TG 15:0_16:0_20:4

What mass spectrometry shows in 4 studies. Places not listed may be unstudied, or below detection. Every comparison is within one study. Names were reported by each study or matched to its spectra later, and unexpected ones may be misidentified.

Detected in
  subcutaneous adipose tissue (Homo sapiens) — 1 study
  visceral adipose tissue (Homo sapiens) — 1 study
  blood plasma (Mus musculus) — 1 study
  bone marrow-derived macrophages (Mus musculus) — 1 study

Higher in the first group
  bone marrow-derived macrophages from mice; LPS plus IFNγ vs untreated: 5.8× (n=4)
  subcutaneous white adipose tissue pools from humans; obese vs lean, subcutaneous depot: 2.5× (n=3)

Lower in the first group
  liver of pregnant mice at gestational day 17; LPS (5 h) vs vehicle: 2.1× (n=7)